# cheR1 – Chemotaxis protein methyltransferase 1 in Pseudomonas aeruginosa

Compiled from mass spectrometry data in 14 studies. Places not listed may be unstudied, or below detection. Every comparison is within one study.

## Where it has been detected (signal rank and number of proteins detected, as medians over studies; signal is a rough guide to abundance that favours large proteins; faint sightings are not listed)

- cultured cells (Pseudomonas aeruginosa with Pseudomonas phage WCHPA-P1); rank 660 of 3400 (1 study)
- cultured cells; rank 840 of 2800 (10 studies, middle half 740 to 1000)
- cultured cells (Pseudomonas aeruginosa with Pseudomonas phage phiKZ); rank 1100 of 3000 (2 studies, 900 to 1300)
- intracellular in epithelial cells (Pseudomonas aeruginosa with Homo sapiens); rank 2900 of 4200 (1 study)

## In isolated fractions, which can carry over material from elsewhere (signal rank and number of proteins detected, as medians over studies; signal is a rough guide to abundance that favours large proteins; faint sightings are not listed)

- cultured cells, membranes; rank 810 of 3600 (1 study)

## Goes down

- Pseudomonas aeruginosa clinical isolate LESB58 grown in cation-adjusted Mueller-Hinton broth | carbenicillin (4 h) vs untreated 4 h control | 1.7× (n=4)

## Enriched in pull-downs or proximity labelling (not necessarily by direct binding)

- probe-labelled, biotin-enriched proteins from Pseudomonas aeruginosa PAO1 cells | heme probe IW28 vs DMSO | 2× (n=4)